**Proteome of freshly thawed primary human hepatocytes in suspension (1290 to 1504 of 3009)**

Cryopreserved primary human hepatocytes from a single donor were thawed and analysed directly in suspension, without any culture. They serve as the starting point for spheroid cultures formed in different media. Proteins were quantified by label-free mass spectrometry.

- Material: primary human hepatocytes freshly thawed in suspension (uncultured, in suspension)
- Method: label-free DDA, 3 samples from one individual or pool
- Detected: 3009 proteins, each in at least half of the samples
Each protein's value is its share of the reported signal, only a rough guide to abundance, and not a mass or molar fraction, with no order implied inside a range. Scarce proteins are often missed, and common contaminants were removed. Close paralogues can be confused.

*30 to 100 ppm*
gene	protein_id	protein_name
ABCB11	O95342	Bile salt export pump
ACMSD	Q8TDX5	2-amino-3-carboxymuconate-6-semialdehyde decarboxylase
ACP2	P11117	Lysosomal acid phosphatase
ACTR1A	P61163	Alpha-centractin
ADIRF	Q15847	Adipogenesis regulatory factor
AIMP1	Q12904	Aminoacyl tRNA synthase complex-interacting multifunctional protein 1
AKR1B10	O60218	Aldo-keto reductase family 1 member B10
ANXA7	P20073	Annexin A7
AP2A1	O95782	AP-2 complex subunit alpha-1
APCS	P02743	Serum amyloid P-component
APOB	P04114	Apolipoprotein B-100
ARL1	P40616	ADP-ribosylation factor-like protein 1
ARPC5	O15511	Actin-related protein 2/3 complex subunit 5
ARSL	P51690	Arylsulfatase L
ASPG	Q86U10	60 kDa lysophospholipase
ATAD3A	Q9NVI7	ATPase family AAA domain-containing protein 3A
ATP2A2	P16615	Sarcoplasmic/endoplasmic reticulum calcium ATPase 2
ATP6V1A	P38606	V-type proton ATPase catalytic subunit A
ATPAF2	Q8N5M1	ATP synthase mitochondrial F1 complex assembly factor 2
BSG	P35613	Basigin
CA5A	P35218	Carbonic anhydrase 5A, mitochondrial
CACYBP	Q9HB71	Calcyclin-binding protein
CCDC47	Q96A33	PAT complex subunit CCDC47
CDH1	P12830	Cadherin-1
CIRBP	Q14011	Cold-inducible RNA-binding protein
CLIC1	O00299	Chloride intracellular channel protein 1
CLNS1A	P54105	Methylosome subunit pICln
CLTA	P09496	Clathrin light chain A
CMAS	Q8NFW8	N-acylneuraminate cytidylyltransferase
CNP	P09543	2',3'-cyclic-nucleotide 3'-phosphodiesterase
COBLL1	Q53SF7	Cordon-bleu protein-like 1
COMTD1	Q86VU5	Catechol O-methyltransferase domain-containing protein 1
COPZ1	P61923	Coatomer subunit zeta-1
CROCC	Q5TZA2	Rootletin
CRTAP	O75718	Cartilage-associated protein
CSNK2B	P67870	Casein kinase II subunit beta
CSRP1	P21291	Cysteine and glycine-rich protein 1
CYP2B6	P20813	Cytochrome P450 2B6
CYP4F11	Q9HBI6	Cytochrome P450 4F11
CZIB	Q9NWV4	CXXC motif containing zinc binding protein
DAZAP1	Q96EP5	DAZ-associated protein 1
DCTN1	Q14203	Dynactin subunit 1
DCTN2	Q13561	Dynactin subunit 2
DDX3X	O00571	ATP-dependent RNA helicase DDX3X
DERA	Q9Y315	Deoxyribose-phosphate aldolase
DHX15	O43143	ATP-dependent RNA helicase DHX15
DIAPH1	O60610	Protein diaphanous homolog 1
DNAJC3	Q13217	DnaJ homolog subfamily C member 3
DOLPP1	Q86YN1	Dolichyldiphosphatase 1
DPY30	Q9C005	Protein dpy-30 homolog
DYNC1H1	Q14204	Cytoplasmic dynein 1 heavy chain 1
EEF1A2	Q05639	Elongation factor 1-alpha 2
EIF2AK2	P19525	Interferon-induced, double-stranded RNA-activated protein kinase
EIF2B4	Q9UI10	Translation initiation factor eIF2B subunit delta
EIF2S1	P05198	Eukaryotic translation initiation factor 2 subunit 1
EIF3B	P55884	Eukaryotic translation initiation factor 3 subunit B
EIF3E	P60228	Eukaryotic translation initiation factor 3 subunit E
EIF3G	O75821	Eukaryotic translation initiation factor 3 subunit G
EIF3I	Q13347	Eukaryotic translation initiation factor 3 subunit I
EIF3J	O75822	Eukaryotic translation initiation factor 3 subunit J
EIF3K	Q9UBQ5	Eukaryotic translation initiation factor 3 subunit K
EIF3L	Q9Y262	Eukaryotic translation initiation factor 3 subunit L
EIF4A3	P38919	Eukaryotic initiation factor 4A-III
EIF4B	P23588	Eukaryotic translation initiation factor 4B
ELAVL1	Q15717	ELAV-like protein 1
ERLIN1	O75477	Erlin-1
ERO1A	Q96HE7	ERO1-like protein alpha
FAF2	Q96CS3	FAS-associated factor 2
FERMT2	Q96AC1	Fermitin family homolog 2
FKBP4	Q02790	Peptidyl-prolyl cis-trans isomerase FKBP4
FUCA1	P04066	Tissue alpha-L-fucosidase
FUCA2	Q9BTY2	Plasma alpha-L-fucosidase
G3BP1	Q13283	Ras GTPase-activating protein-binding protein 1
GARS1	P41250	Glycine--tRNA ligase
GCAT	O75600	2-amino-3-ketobutyrate coenzyme A ligase, mitochondrial
GCN1	Q92616	Stalled ribosome sensor GCN1
GGCT	O75223	Gamma-glutamylcyclotransferase
GHITM	Q9H3K2	Growth hormone-inducible transmembrane protein
GLS2	Q9UI32	Glutaminase liver isoform, mitochondrial
GLUL	P15104	Glutamine synthetase
GMPPB	Q9Y5P6	Mannose-1-phosphate guanylyltransferase catalytic subunit beta
GNB2	P62879	Guanine nucleotide-binding protein G(I)/G(S)/G(T) subunit beta-2
GORASP2	Q9H8Y8	Golgi reassembly-stacking protein 2
GSDMD	P57764	Gasdermin-D
HACL1	Q9UJ83	2-hydroxyacyl-CoA lyase 1
HAO2	Q9NYQ3	2-Hydroxyacid oxidase 2
HDHD5	Q9BXW7	Haloacid dehalogenase-like hydrolase domain-containing 5
HLA-C	P10321	HLA class I histocompatibility antigen, C alpha chain
HNRNPDL	O14979	Heterogeneous nuclear ribonucleoprotein D-like
HNRNPUL1	Q9BUJ2	Heterogeneous nuclear ribonucleoprotein U-like protein 1
HP1BP3	Q5SSJ5	Heterochromatin protein 1-binding protein 3
HSD17B7	P56937	3-keto-steroid reductase/17-beta-hydroxysteroid dehydrogenase 7
HSD3B7	Q9H2F3	3 beta-hydroxysteroid dehydrogenase type 7
HSPA4	P34932	Heat shock 70 kDa protein 4
HUWE1	Q7Z6Z7	E3 ubiquitin-protein ligase HUWE1
IMPDH2	P12268	Inosine-5'-monophosphate dehydrogenase 2
IPO9	Q96P70	Importin-9
ITPR2	Q14571	Inositol 1,4,5-trisphosphate-gated calcium channel ITPR2
KGD4	P82909	Alpha-ketoglutarate dehydrogenase component 4
KHSRP	Q92945	Far upstream element-binding protein 2
KPNA1	P52294	Importin subunit alpha-5
KPNA3	O00505	Importin subunit alpha-4
L2HGDH	Q9H9P8	L-2-hydroxyglutarate dehydrogenase, mitochondrial
LACTB	P83111	Serine beta-lactamase-like protein LACTB, mitochondrial
LAMTOR5	O43504	Ragulator complex protein LAMTOR5
LETM1	O95202	Mitochondrial proton/calcium exchanger protein
LGALS3BP	Q08380	Galectin-3-binding protein
MAP4	P27816	Microtubule-associated protein 4
MARS1	P56192	Methionine--tRNA ligase, cytoplasmic
MAT2A	P31153	S-adenosylmethionine synthase isoform type-2
MAT2B	Q9NZL9	Methionine adenosyltransferase 2 subunit beta
ME1	P48163	NADP-dependent malic enzyme
METAP2	P50579	Methionine aminopeptidase 2
MPI	P34949	Mannose-6-phosphate isomerase
MPO	P05164	Myeloperoxidase
MRE11	P49959	Double-strand break repair protein MRE11
MSMO1	Q15800	Methylsterol monooxygenase 1
MTX1	Q13505	Metaxin-1
MVD	P53602	Diphosphomevalonate decarboxylase
MYO1C	O00159	Unconventional myosin-Ic
NAAA	Q02083	N-acylethanolamine-hydrolyzing acid amidase
NAP1L1	P55209	Nucleosome assembly protein 1-like 1
NDUFA2	O43678	NADH dehydrogenase [ubiquinone] 1 alpha subcomplex subunit 2
NDUFB3	O43676	NADH dehydrogenase [ubiquinone] 1 beta subcomplex subunit 3
NDUFB8	O95169	NADH dehydrogenase [ubiquinone] 1 beta subcomplex subunit 8, mitochondrial
NDUFS7	O75251	NADH dehydrogenase [ubiquinone] iron-sulfur protein 7, mitochondrial
NHERF2	Q15599	Na(+)/H(+) exchange regulatory cofactor NHE-RF2
NHLRC2	Q8NBF2	NHL repeat-containing protein 2
NMT1	P30419	Glycylpeptide N-tetradecanoyltransferase 1
NOMO2/NOMO3	Q5JPE7	BOS complex subunit NOMO2
NOP56	O00567	Nucleolar protein 56
NPEPPS	P55786	Puromycin-sensitive aminopeptidase
NSF	P46459	Vesicle-fusing ATPase
NSFL1C	Q9UNZ2	NSFL1 cofactor p47
NT5DC1	Q5TFE4	5'-nucleotidase domain-containing protein 1
NUBPL	Q8TB37	Iron-sulfur cluster transfer protein NUBPL
NUDC	Q9Y266	Nuclear migration protein nudC
NUDT21	O43809	Cleavage and polyadenylation specificity factor subunit 5
OSBP	P22059	Oxysterol-binding protein 1
OSTF1	Q92882	Osteoclast-stimulating factor 1
OXSR1	O95747	Serine/threonine-protein kinase OSR1
PCNA	P12004	Proliferating cell nuclear antigen
PDHA1	P08559	Pyruvate dehydrogenase E1 component subunit alpha, somatic form, mitochondrial
PDHB	P11177	Pyruvate dehydrogenase E1 component subunit beta, mitochondrial
PEX3	P56589	Peroxisomal biogenesis factor 3
PGAM5	Q96HS1	Serine/threonine-protein phosphatase PGAM5, mitochondrial
PHKB	Q93100	Phosphorylase b kinase regulatory subunit beta
PICALM	Q13492	Phosphatidylinositol-binding clathrin assembly protein
PKP2	Q99959	Plakophilin-2
PLPBP	O94903	Pyridoxal phosphate homeostasis protein
PMM2	O15305	Phosphomannomutase 2
PPP1R7	Q15435	Protein phosphatase 1 regulatory subunit 7
PPT1	P50897	Palmitoyl-protein thioesterase 1
PREP	P48147	Prolyl endopeptidase
PRPF8	Q6P2Q9	Pre-mRNA-processing-splicing factor 8
PRRC2A	P48634	Protein PRRC2A
PSAP	P07602	Prosaposin
PSMB10	P40306	Proteasome subunit beta type-10
PSMC2	P35998	26S proteasome regulatory subunit 7
PSMC4	P43686	26S proteasome regulatory subunit 6B
PSMD14	O00487	26S proteasome non-ATPase regulatory subunit 14
PSMD3	O43242	26S proteasome non-ATPase regulatory subunit 3
PURA	Q00577	Transcriptional activator protein Pur-alpha
RAP2C/RAP2A	Q9Y3L5	Ras-related protein Rap-2c
RBM8A	Q9Y5S9	RNA-binding protein 8A
RCC1	P18754	Regulator of chromosome condensation
RETREG3	Q86VR2	Reticulophagy regulator 3
RMDN3	Q96TC7	Regulator of microtubule dynamics protein 3
RPL36	Q9Y3U8	Large ribosomal subunit protein eL36
RTRAF	Q9Y224	RNA transcription, translation and transport factor protein
SCFD1	Q8WVM8	Sec1 family domain-containing protein 1
SCO1	O75880	Protein SCO1 homolog, mitochondrial
SEC11A	P67812	Signal peptidase complex catalytic subunit SEC11A
SEC14L4	Q9UDX3	SEC14-like protein 4
SEC24A	O95486	Protein transport protein Sec24A
SEC63	Q9UGP8	Translocation protein SEC63 homolog
SGPL1	O95470	Sphingosine-1-phosphate lyase 1
SH3BGRL2	Q9UJC5	SH3 domain-binding glutamic acid-rich-like protein 2
SLC16A1	P53985	Monocarboxylate transporter 1
SLC16A2	P36021	Monocarboxylate transporter 8
SLC22A1	O15245	Solute carrier family 22 member 1
SLC25A18	Q9H1K4	Mitochondrial glutamate carrier 2
SLC37A4	O43826	Glucose-6-phosphate exchanger SLC37A4
SLCO1B3	Q9NPD5	Solute carrier organic anion transporter family member 1B3
SNRPB/SNRPN	P14678	Small nuclear ribonucleoprotein-associated proteins B and B'
SNRPD1	P62314	Small nuclear ribonucleoprotein Sm D1
SNRPE	P62304	Small nuclear ribonucleoprotein E
SPCS3	P61009	Signal peptidase complex subunit 3
SRP72	O76094	Signal recognition particle subunit SRP72
SRP9	P49458	Signal recognition particle 9 kDa protein
SRSF1	Q07955	Serine/arginine-rich splicing factor 1
SRSF2	Q01130	Serine/arginine-rich splicing factor 2
STAT1	P42224	Signal transducer and activator of transcription 1-alpha/beta
STAT3	P40763	Signal transducer and activator of transcription 3
STRAP	Q9Y3F4	Serine-threonine kinase receptor-associated protein
STT3B	Q8TCJ2	Dolichyl-diphosphooligosaccharide--protein glycosyltransferase subunit STT3B
SUCLA2	Q9P2R7	Succinate--CoA ligase [ADP-forming] subunit beta, mitochondrial
SULT1A3/SULT1A4	P0DMM9	Sulfotransferase 1A3
SUN2	Q9UH99	SUN domain-containing protein 2
SYNJ2BP	P57105	Synaptojanin-2-binding protein
TAT	P17735	Tyrosine aminotransferase
THEM6	Q8WUY1	Protein THEM6
THOP1	P52888	Thimet oligopeptidase
TMPO	P42167	Lamina-associated polypeptide 2, isoforms beta/gamma
TPD52	P55327	Tumor protein D52
TSFM	P43897	Elongation factor Ts, mitochondrial
TXNDC12	O95881	Thioredoxin domain-containing protein 12
TXNL1	O43396	Thioredoxin-like protein 1
U2AF1	Q01081	Splicing factor U2AF 35 kDa subunit
U2AF2	P26368	Splicing factor U2AF 65 kDa subunit
U2SURP	O15042	U2 snRNP-associated SURP motif-containing protein
VAT1	Q99536	Synaptic vesicle membrane protein VAT-1 homolog
VPS29	Q9UBQ0	Vacuolar protein sorting-associated protein 29
WARS1	P23381	Tryptophan--tRNA ligase, cytoplasmic
XPO1	O14980	Exportin-1